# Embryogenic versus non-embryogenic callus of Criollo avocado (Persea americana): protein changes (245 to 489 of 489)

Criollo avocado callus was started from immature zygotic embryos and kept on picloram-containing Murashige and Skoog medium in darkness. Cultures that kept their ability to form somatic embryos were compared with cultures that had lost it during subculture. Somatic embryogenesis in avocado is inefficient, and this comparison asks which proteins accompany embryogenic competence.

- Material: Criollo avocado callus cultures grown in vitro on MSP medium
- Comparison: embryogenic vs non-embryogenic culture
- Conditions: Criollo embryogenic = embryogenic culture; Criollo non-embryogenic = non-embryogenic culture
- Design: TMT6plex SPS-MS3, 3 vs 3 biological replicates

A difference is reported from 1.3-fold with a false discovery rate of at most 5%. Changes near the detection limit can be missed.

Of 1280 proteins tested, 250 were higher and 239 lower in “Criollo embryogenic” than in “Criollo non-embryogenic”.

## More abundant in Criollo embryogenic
PA10001685 (ribosomal protein L18): 1.6x, 3/3 agree, q=0.002; drymUN020763 (oxidoreductase, zinc-binding dehydrogenase family protein): 1.6x, 3/3 agree, q=0.0005; drymUN027853 (Ribosomal protein L6 family): 1.6x, 3/3 agree, q=0.002; hassUN010767 (SecY protein transport family protein): 1.6x, 3/3 agree, q=0.0009; PA10037341 (hemoglobin 1): 1.6x, 3/3 agree, q=0.02; TolUN013883 (alcohol dehydrogenase 1): 1.6x, 3/3 agree, q=0.02; DryUN35706 (Ribosomal protein S8 family protein): 1.6x, 3/3 agree, q=0.0009; SusUN016295 (mercaptopyruvate sulfurtransferase 1): 1.6x, 3/3 agree, q=0.005; DryUN25266 (Mov34/MPN/PAD-1 family protein): 1.6x, 3/3 agree, q=0.01; drymUN014545 (ribosomal protein L5 B): 1.6x, 3/3 agree, q=0.002; drymUN031067 (adenine phosphoribosyl transferase 3): 1.6x, 3/3 agree, q=0.005; FuEuUN008007 (TCP-1/cpn60 chaperonin family protein): 1.6x, 3/3 agree, q=0.0005; DryUN12788 (Ribosomal protein L30/L7 family protein): 1.6x, 3/3 agree, q=0.002; AnLuUN003219 (oxophytodienoate-reductase 3): 1.6x, 3/3 agree, q=0.03; AnLuUN083612 (Ribosomal protein L11 family protein): 1.6x, 3/3 agree, q=0.001; drymUN006834 (general control non-repressible 4): 1.6x, 3/3 agree, q=0.007; AnLuUN023924 (cyclophilin 59): 1.6x, 3/3 agree, q=0.009; drymUN023341 (Aldolase-type TIM barrel family protein): 1.6x, 3/3 agree, q=0.001; drymUN021046 (ferritin 4): 1.6x, 3/3 agree, q=0.004; AnLuUN089289 (Ribosomal protein L22p/L17e family protein): 1.6x, 3/3 agree, q=0.005; hassUN023342 (alpha-galactosidase 1): 1.6x, 3/3 agree, q=0.01; DryUN16440 (Ribosomal protein L7Ae/L30e/S12e/Gadd45 family protein): 1.5x, 3/3 agree, q=0.002; AnLuUN055493 (RAB GTPase homolog A4D): 1.5x, 3/3 agree, q=0.002; hassUN011921 (UDP-glucose pyrophosphorylase 2): 1.5x, 3/3 agree, q=0.002; AnLuUN047458 (6-phosphogluconate dehydrogenase family protein): 1.5x, 3/3 agree, q=0.002; TolUN023262 (NagB/RpiA/CoA transferase-like superfamily protein): 1.5x, 3/3 agree, q=0.0009.
UN024855_Accession01 (Ribosomal protein S3Ae): 1.5x, 3/3 agree, q=0.002; PA10008427 (aldehyde dehydrogenase 6B2): 1.5x, 3/3 agree, q=0.0007; drymUN019774 (R-protein L3 B): 1.5x, 3/3 agree, q=0.006; DryUN46395 (Ribosomal protein S5 family protein): 1.5x, 3/3 agree, q=0.002; drymUN008550 (T-complex protein 1 alpha subunit): 1.5x, 3/3 agree, q=0.0006; TolUN008442 (pyruvate dehydrogenase E1 alpha): 1.5x, 3/3 agree, q=0.001; DryUN04247 (hexokinase 3): 1.5x, 3/3 agree, q=0.001; FuEuUN017370 (Ribosomal protein L10 family protein): 1.5x, 3/3 agree, q=0.003; AnLuUN026683 (Cytosol aminopeptidase family protein): 1.5x, 3/3 agree, q=0.0008; hassUN008285 (Pyridoxal phosphate (PLP)-dependent transferases superfamily protein): 1.5x, 3/3 agree, q=0.001; FuEuUN022171 (Ribosomal protein L16p/L10e family protein): 1.5x, 3/3 agree, q=0.009; PA10000748_Hass (Ribosomal protein S7e family protein): 1.5x, 3/3 agree, q=0.003; hassUN039370 (Ribosomal protein L14): 1.5x, 3/3 agree, q=0.002; hassUN038281 (Adenine nucleotide alpha hydrolases-like superfamily protein): 1.5x, 3/3 agree, q=0.009; drymUN037936 (Ribosomal protein L32e): 1.5x, 3/3 agree, q=0.009; AnLuUN046016 (Ribosomal protein L4/L1 family): 1.5x, 3/3 agree, q=0.003; AnLuUN026192 (heat shock protein 60): 1.5x, 3/3 agree, q=0.005; UN010433_Accession01 (Plant invertase/pectin methylesterase inhibitor superfamily): 1.5x, 3/3 agree, q=0.007; FuEuUN000357 (FUNCTIONS IN: molecular_function unknown): 1.5x, 3/3 agree, q=0.03; TolUN001568 (poly(ADP-ribose) polymerase 2): 1.5x, 3/3 agree, q=0.01; AnLuUN071696 (Ribosomal protein L6 family protein): 1.5x, 3/3 agree, q=0.004; DryUN36615 (cyclophilin 5): 1.5x, 3/3 agree, q=0.002; DryUN33071 (Nucleoside diphosphate kinase family protein): 1.5x, 3/3 agree, q=0.002; drymUN022961 (annexin 8): 1.5x, 3/3 agree, q=0.002; hassUN006568 (tRNA synthetase beta subunit family protein): 1.5x, 3/3 agree, q=0.01; drymUN010612 (UDP-Glycosyltransferase superfamily protein): 1.5x, 3/3 agree, q=0.004.
hassUN007343 (TCP-1/cpn60 chaperonin family protein): 1.5x, 3/3 agree, q=0.002; DryUN09342 (Thiolase family protein): 1.5x, 3/3 agree, q=0.002; drymUN010391 (uridine 5'-monophosphate synthase / UMP synthase (PYRE-F) (UMPS)): 1.5x, 3/3 agree, q=0.01; AnLuUN006495 (N-acetylglucosamine-1-phosphate uridylyltransferase 1): 1.5x, 3/3 agree, q=0.006; DryUN10061 (Protein of unknown function (DUF3411)): 1.4x, 3/3 agree, q=0.002; AnLuUN010137 (plastidic GLC translocator): 1.4x, 3/3 agree, q=0.008; PA10004860_Hass (heat shock protein 70 (Hsp 70) family protein): 1.4x, 3/3 agree, q=0.002; PA10009660_Hass (unknown protein): 1.4x, 3/3 agree, q=0.006; AnLuUN048574 (Transducin/WD40 repeat-like superfamily protein): 1.4x, 3/3 agree, q=0.004; UN009114_Accession01 (unknown protein): 1.4x, 3/3 agree, q=0.04; drymUN009433 (plastid transcriptionally active 17): 1.4x, 3/3 agree, q=0.03; FuEuUN017692 (reversibly glycosylated polypeptide 1): 1.4x, 3/3 agree, q=0.008; drymUN008579 (TCP-1/cpn60 chaperonin family protein): 1.4x, 3/3 agree, q=0.002; drymUN005473 (phosphoglucosamine mutase family protein): 1.4x, 3/3 agree, q=0.006; hassUN002653 (RNA-binding KH domain-containing protein): 1.4x, 3/3 agree, q=0.006; FuEuUN021897 (acireductone dioxygenase 1): 1.4x, 3/3 agree, q=0.03; AnLuUN029095 (TCP-1/cpn60 chaperonin family protein): 1.4x, 3/3 agree, q=0.002; FuEuUN008773 (Lactate/malate dehydrogenase family protein): 1.4x, 3/3 agree, q=0.002; FuEuUN003328 (nucleolin like 1): 1.4x, 3/3 agree, q=0.002; DryUN02589 (phosphoglycerate kinase): 1.4x, 3/3 agree, q=0.01; TolUN006049 (TCP-1/cpn60 chaperonin family protein): 1.4x, 3/3 agree, q=0.002; DryUN12780 (glyoxalase I homolog): 1.4x, 3/3 agree, q=0.006; hassUN024223 (Ubiquinol-cytochrome C reductase iron-sulfur subunit): 1.4x, 3/3 agree, q=0.02; FuEuUN000041: 1.4x, 3/3 agree, q=0.002; SusUN012411 (Transketolase family protein): 1.4x, 3/3 agree, q=0.008; TolUN040208 (ribosomal protein S13A): 1.4x, 3/3 agree, q=0.003.
AnLuUN009729 (fumarase 1): 1.4x, 3/3 agree, q=0.004; drymUN012483 (tryptophan synthase beta-subunit 2): 1.4x, 3/3 agree, q=0.007; AnLuUN025011 (Lipase/lipooxygenase, PLAT/LH2 family protein): 1.4x, 3/3 agree, q=0.04; DryUN01390 (phospholipid:diacylglycerol acyltransferase): 1.4x, 3/3 agree, q=0.01; FuEuUN006405 (asparagine synthetase 3): 1.4x, 3/3 agree, q=0.01; hassUN012272 (Pyruvate kinase family protein): 1.4x, 3/3 agree, q=0.01; drymUN015418 (Uncharacterised conserved protein (UCP030210)): 1.4x, 3/3 agree, q=0.03; DryUN01243 (AMP-dependent synthetase and ligase family protein): 1.4x, 3/3 agree, q=0.04; DryUN00707 (ubiquitin-specific protease 14): 1.4x, 3/3 agree, q=0.002; AnLuUN057402 (pfkB-like carbohydrate kinase family protein): 1.4x, 3/3 agree, q=0.01; drymUN039820 (Ribosomal protein L14p/L23e family protein): 1.4x, 3/3 agree, q=0.006; SusUN020252 (Aldolase-type TIM barrel family protein): 1.4x, 3/3 agree, q=0.02; SusUN033135 (Ribosomal protein S12/S23 family protein): 1.4x, 3/3 agree, q=0.01; DryUN22164 (NAD(P)-binding Rossmann-fold superfamily protein): 1.4x, 3/3 agree, q=0.01; drymUN003233 (NADH-ubiquinone dehydrogenase, mitochondrial, putative): 1.4x, 3/3 agree, q=0.006; AnLuUN036311 (SPFH/Band 7/PHB domain-containing membrane-associated protein family): 1.4x, 3/3 agree, q=0.02; DryUN00547 (aminopeptidase M1): 1.4x, 3/3 agree, q=0.003; AnLuUN021915 (Class II aaRS and biotin synthetases superfamily protein): 1.4x, 3/3 agree, q=0.003; AnLuUN022006 (endoplasmic reticulum oxidoreductins 1): 1.4x, 3/3 agree, q=0.008; PA10000889_Hass (RAB GDP dissociation inhibitor 2): 1.4x, 3/3 agree, q=0.008; drymUN026563 (alpha/beta-Hydrolases superfamily protein): 1.4x, 3/3 agree, q=0.007; AnLuUN050503 (Oligosaccharyltransferase complex/magnesium transporter family protein): 1.3x, 3/3 agree, q=0.01; PA10036322_Hass (Galactose oxidase/kelch repeat superfamily protein): 1.3x, 3/3 agree, q=0.02; DryUN24433 (Ribosomal protein S19 family protein): 1.3x, 3/3 agree, q=0.006; DryUN19378 (Ras-related small GTP-binding family protein): 1.3x, 3/3 agree, q=0.007; PA10008060 (Protein prenylyltransferase superfamily protein): 1.3x, 3/3 agree, q=0.02.
PA10004120 (ubiquitin-specific protease 12): 1.3x, 3/3 agree, q=0.02; AnLuUN025677 (transporter associated with antigen processing protein 2): 1.3x, 3/3 agree, q=0.02; DryUN37781 (S18 ribosomal protein): 1.3x, 3/3 agree, q=0.008; drymUN001549 (aconitase 3): 1.3x, 3/3 agree, q=0.01; PA10010169 (peptidase M20/M25/M40 family protein): 1.3x, 3/3 agree, q=0.02; hassUN010247 (aldehyde dehydrogenase 10A8): 1.3x, 3/3 agree, q=0.003; hassUN006406 (plastidic pyruvate kinase beta subunit 1): 1.3x, 3/3 agree, q=0.03; hassUN000798 (aconitase 1): 1.3x, 3/3 agree, q=0.03; drymUN003661 (electron carriers): 1.3x, 3/3 agree, q=0.04; drymUN021980 (NAD(P)-linked oxidoreductase superfamily protein): 1.3x, 3/3 agree, q=0.01; hassUN004174 (Chaperone protein htpG family protein): 1.3x, 3/3 agree, q=0.01; DryUN29026 (GroES-like family protein): 1.3x, 3/3 agree, q=0.006; DryUN16314 (general regulatory factor 2): 1.3x, 3/3 agree, q=0.009; SusUN006262 (O-Glycosyl hydrolases family 17 protein): 1.3x, 3/3 agree, q=0.04; DryUN29820 (endoribonuclease L-PSP family protein): 1.3x, 3/3 agree, q=0.01; PA10006175 (glutathione S-transferase PHI 9): 1.3x, 3/3 agree, q=0.03; drymUN011878 (RAB GTPase homolog E1B): 1.3x, 3/3 agree, q=0.007; UN003045_Accession02 (sucrose synthase 4): 1.3x, 3/3 agree, q=0.01; DryUN00702 (vacuolar proton ATPase A3): 1.3x, 3/3 agree, q=0.01; hassUN002274 (heat shock protein 101): 1.3x, 3/3 agree, q=0.04; FuEuUN006573 (Arginyl-tRNA synthetase, class Ic): 1.3x, 3/3 agree, q=0.008; AnLuUN004722 (endomembrane-type CA-ATPase 4): 1.3x, 3/3 agree, q=0.01; DryUN08148 (carbamoyl phosphate synthetase A): 1.3x, 3/3 agree, q=0.02; drymUN012901 (fumarylacetoacetase, putative): 1.3x, 3/3 agree, q=0.02.

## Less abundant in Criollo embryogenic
UN002547_Accession02 (1,2-alpha-L-fucosidases): 1.6x, 3/3 agree, q=0.001; drymUN041474 (HSP20-like chaperones superfamily protein): 1.6x, 3/3 agree, q=0.02; SusUN010806 (lysophosphatidyl acyltransferase 2): 1.6x, 3/3 agree, q=0.007; drymUN016592 (serine carboxypeptidase-like 51): 1.6x, 3/3 agree, q=0.01; drymUN026079 (Phosphoribosyltransferase family protein): 1.6x, 3/3 agree, q=0.006; FuEuUN020918 (NAD(P)-binding Rossmann-fold superfamily protein): 1.6x, 3/3 agree, q=0.007; DryUN26956 (plasma-membrane associated cation-binding protein 1): 1.6x, 3/3 agree, q=0.003; drymUN005604 (fatty acid biosynthesis 1): 1.6x, 3/3 agree, q=0.004; drymUN002040 (S-adenosyl-L-methionine-dependent methyltransferases superfamily protein): 1.6x, 3/3 agree, q=0.004; PA10025340_Hass (NAD(P)-linked oxidoreductase superfamily protein): 1.6x, 3/3 agree, q=0.0005; hassUN001429 (transducin family protein / WD-40 repeat family protein): 1.6x, 3/3 agree, q=0.0005; FuEuUN009469 (phytoene desaturation 1): 1.6x, 3/3 agree, q=0.005; DryUN02370 (poly(A)-binding protein 5): 1.6x, 3/3 agree, q=0.001; AnLuUN027377 (RNA-binding (RRM/RBD/RNP motifs) family protein): 1.6x, 3/3 agree, q=0.01; DryUN07928 (Oxidoreductase, zinc-binding dehydrogenase family protein): 1.6x, 3/3 agree, q=0.02; drymUN012919 (Copine (Calcium-dependent phospholipid-binding protein) family): 1.6x, 3/3 agree, q=0.004; AnLuUN020001 (DNAJ heat shock N-terminal domain-containing protein): 1.6x, 3/3 agree, q=0.005; DryUN01457 (FUNCTIONS IN: molecular_function unknown): 1.6x, 3/3 agree, q=0.008.
AnLuUN071674 (SNF7 family protein): 1.6x, 3/3 agree, q=0.005; AnLuUN043083 (Amino acid dehydrogenase family protein): 1.6x, 3/3 agree, q=0.01; DryUN16854 (Mitochondrial import inner membrane translocase subunit Tim17/Tim22/Tim23 family protein): 1.5x, 3/3 agree, q=0.001; SusUN006313 (Pyridoxal phosphate (PLP)-dependent transferases superfamily protein): 1.5x, 3/3 agree, q=0.001; AnLuUN037278 (Mitochondrial substrate carrier family protein): 1.5x, 3/3 agree, q=0.0005; hassUN007301 (glutamate-cysteine ligase): 1.5x, 3/3 agree, q=0.002; DryUN25483 (Mitochondrial import inner membrane translocase subunit Tim17/Tim22/Tim23 family protein): 1.5x, 3/3 agree, q=0.002; AnLuUN023439 (pigment defective 320): 1.5x, 3/3 agree, q=0.002; DryUN08901 (nucleosome assembly protein 1): 1.5x, 3/3 agree, q=0.008; PA10027886 (ARM repeat superfamily protein): 1.5x, 3/3 agree, q=0.01; AnLuUN048811 (general regulatory factor 12): 1.5x, 3/3 agree, q=0.0006; drymUN001358 (Peptidase M1 family protein): 1.5x, 3/3 agree, q=0.002; drymUN015286 (Transmembrane proteins 14C): 1.5x, 3/3 agree, q=0.01; AnLuUN082134 (Thioredoxin superfamily protein): 1.5x, 3/3 agree, q=0.005; AnLuUN034079 (glycerol-3-phosphate acyltransferase 6): 1.5x, 3/3 agree, q=0.008; UN056474_Accession02 (Thioredoxin superfamily protein): 1.5x, 3/3 agree, q=0.009; DryUN04229 (fatty acid amide hydrolase): 1.5x, 3/3 agree, q=0.01; AnLuUN026316 (Calcium-binding EF-hand family protein): 1.5x, 3/3 agree, q=0.03.
AnLuUN068281 (temperature-induced lipocalin): 1.5x, 3/3 agree, q=0.01; AnLuUN023730 (aldehyde dehydrogenase 7B4): 1.5x, 3/3 agree, q=0.04; TolUN029420 (20S proteasome alpha subunit C1): 1.5x, 3/3 agree, q=0.004; AnLuUN013589 (L-galactono-1,4-lactone dehydrogenase): 1.5x, 3/3 agree, q=0.001; SusUN006923 (heat shock protein 70): 1.5x, 3/3 agree, q=0.02; hassUN039550 (translocase outer membrane 20-2): 1.5x, 3/3 agree, q=0.002; drymUN018955 (hydroxyproline-rich glycoprotein family protein): 1.5x, 3/3 agree, q=0.05; FuEuUN024519 (YbaK/aminoacyl-tRNA synthetase-associated domain): 1.5x, 3/3 agree, q=0.01; PA10001224_Hass (chloroplast heat shock protein 70-2): 1.5x, 3/3 agree, q=0.006; drymUN007341 (Ribophorin I): 1.5x, 3/3 agree, q=0.002; drymUN025261 (HSP20-like chaperones superfamily protein): 1.5x, 3/3 agree, q=0.002; FuEuUN003747 (P-loop containing nucleoside triphosphate hydrolases superfamily protein): 1.5x, 3/3 agree, q=0.02; drymUN010624 (glutamate decarboxylase): 1.5x, 3/3 agree, q=0.02; drymUN010967 (pfkB-like carbohydrate kinase family protein): 1.4x, 3/3 agree, q=0.004; AnLuUN033157 (aspartic proteinase A1): 1.4x, 3/3 agree, q=0.03; SusUN003393 (rhamnose biosynthesis 1): 1.4x, 3/3 agree, q=0.004; FuEuUN019742 (signal recognition particle binding): 1.4x, 3/3 agree, q=0.005; AnLuUN074152 (copper ion binding): 1.4x, 3/3 agree, q=0.01.
UN000872_Accession01 (Inorganic H pyrophosphatase family protein): 1.4x, 3/3 agree, q=0.003; DryUN34626 (Protein of unknown function, DUF538): 1.4x, 3/3 agree, q=0.03; hassUN000250 (K+ efflux antiporter 2): 1.4x, 3/3 agree, q=0.02; DryUN07084 (regulatory particle non-ATPase 10): 1.4x, 3/3 agree, q=0.008; drymUN010920 (Mevalonate/galactokinase family protein): 1.4x, 3/3 agree, q=0.008; DryUN26551 (UDP-XYL synthase 6): 1.4x, 3/3 agree, q=0.007; TolUN023943 (Glutathione S-transferase, C-terminal-like): 1.4x, 3/3 agree, q=0.002; FuEuUN006236 (aminopeptidase P1): 1.4x, 3/3 agree, q=0.004; PA10005431_Hass (Peroxidase superfamily protein): 1.4x, 3/3 agree, q=0.02; AnLuUN072392 (syntaxin of plants 71): 1.4x, 3/3 agree, q=0.002; FuEuUN018377 (dehydroascorbate reductase 1): 1.4x, 3/3 agree, q=0.03; SusUN047307 (glycosylphosphatidylinositol-anchored lipid protein transfer 1): 1.4x, 3/3 agree, q=0.03; drymUN018388 (12-oxophytodienoate reductase 2): 1.4x, 3/3 agree, q=0.03; PA10014946_Hass (prohibitin 2): 1.4x, 3/3 agree, q=0.01; drymUN026113 (synaptobrevin-related protein 1): 1.4x, 3/3 agree, q=0.02; UN06068_Drymifolia (purin-rich alpha 1): 1.4x, 3/3 agree, q=0.004; FuEuUN012917 (acyl-CoA oxidase 4): 1.4x, 3/3 agree, q=0.01; AnLuUN051192 (Tetratricopeptide repeat (TPR)-like superfamily protein): 1.4x, 3/3 agree, q=0.03.
UN015277_Accession02 (Proteasome component (PCI) domain protein): 1.4x, 3/3 agree, q=0.003; drymUN017206 (potassium channel beta subunit 1): 1.4x, 3/3 agree, q=0.03; PA10003958_Hass (Leucine-rich repeat (LRR) family protein): 1.4x, 3/3 agree, q=0.02; PA10001350_Hass (ADP/ATP carrier 3): 1.4x, 3/3 agree, q=0.004; PA10004314 (Pseudouridine synthase/archaeosine transglycosylase-like family protein): 1.4x, 3/3 agree, q=0.004; FuEuUN009283 (glutathione-disulfide reductase): 1.4x, 3/3 agree, q=0.02; drymUN016569 (RNA-binding (RRM/RBD/RNP motifs) family protein): 1.4x, 3/3 agree, q=0.006; AnLuUN049941 (histidine biosynthesis bifunctional protein (HISIE)): 1.4x, 3/3 agree, q=0.02; AnLuUN013946 (phosphatidylserine decarboxylase 2): 1.4x, 3/3 agree, q=0.01; TolUN004099 (alanine:glyoxylate aminotransferase 2): 1.4x, 3/3 agree, q=0.01; AnLuUN029640 (root FNR 1): 1.4x, 3/3 agree, q=0.05; drymUN007674 (Tyrosine transaminase family protein): 1.4x, 3/3 agree, q=0.03; hassUN017384 (reversibly glycosylated polypeptide 3): 1.4x, 3/3 agree, q=0.04; hassUN003682 (Trimeric LpxA-like enzyme): 1.4x, 3/3 agree, q=0.006; hassUN001463 (Coatomer, beta subunit): 1.4x, 3/3 agree, q=0.01; DryUN01129 (heat shock cognate protein 70-1): 1.3x, 3/3 agree, q=0.02; AnLuUN025500 (2-isopropylmalate synthase 1): 1.3x, 3/3 agree, q=0.003; SusUN019659 (alpha/beta-Hydrolases superfamily protein): 1.3x, 3/3 agree, q=0.009.
drymUN026282 (nucleotide-rhamnose synthase/epimerase-reductase): 1.3x, 3/3 agree, q=0.004; FuEuUN012060 (La protein 1): 1.3x, 3/3 agree, q=0.002; AnLuUN038565 (ubiquitin-specific protease 6): 1.3x, 3/3 agree, q=0.007; drymUN020482 (farnesyl diphosphate synthase 2): 1.3x, 3/3 agree, q=0.008; TolUN012490 (SEC12P-like 2 protein): 1.3x, 3/3 agree, q=0.01; AnLuUN006965 (lon protease 1): 1.3x, 3/3 agree, q=0.003; UN010741_Accession01 (Nuclear pore localisation protein NPL4): 1.3x, 3/3 agree, q=0.006; TolUN006892 (UDP-glucose 6-dehydrogenase family protein): 1.3x, 3/3 agree, q=0.006; FuEuUN023623 (unknown protein): 1.3x, 3/3 agree, q=0.006; DryUN18134 (golgi snare 12): 1.3x, 3/3 agree, q=0.009; AnLuUN018070 (Tubulin binding cofactor C domain-containing protein): 1.3x, 3/3 agree, q=0.03; DryUN12108 (peroxisomal NAD-malate dehydrogenase 1): 1.3x, 3/3 agree, q=0.005; FuEuUN005791 (methionine--tRNA ligase, putative / methionyl-tRNA synthetase, putative / MetRS, putative): 1.3x, 3/3 agree, q=0.006; SusUN010390 (Translation elongation factor EF1B, gamma chain): 1.3x, 3/3 agree, q=0.007; AnLuUN018056 (sulfite reductase): 1.3x, 3/3 agree, q=0.009; AnLuUN043968 (SUMO-activating enzyme 1B): 1.3x, 3/3 agree, q=0.005; drymUN017643 (ADP/ATP carrier 2): 1.3x, 3/3 agree, q=0.008; drymUN006288 (6-phosphogluconate dehydrogenase family protein): 1.3x, 3/3 agree, q=0.04.
AnLuUN034839 (UDP-D-glucose/UDP-D-galactose 4-epimerase 1): 1.3x, 3/3 agree, q=0.02; AnLuUN028869 (DNA repair ATPase-related): 1.3x, 3/3 agree, q=0.006; TolUN017355 (RAB GTPase homolog G3F): 1.3x, 3/3 agree, q=0.02; TolUN003432 (cell division cycle 48): 1.3x, 3/3 agree, q=0.007; DryUN04123 (eukaryotic release factor 1-3): 1.3x, 3/3 agree, q=0.006; UN018934_Accession02 (Thioredoxin superfamily protein): 1.3x, 3/3 agree, q=0.03; drymUN015521 (PDI-like 2-2): 1.3x, 3/3 agree, q=0.03; DryUN06816 (Pyridoxal phosphate (PLP)-dependent transferases superfamily protein): 1.3x, 3/3 agree, q=0.008; TolUN015318 (Plastid-lipid associated protein PAP / fibrillin family protein): 1.3x, 3/3 agree, q=0.009.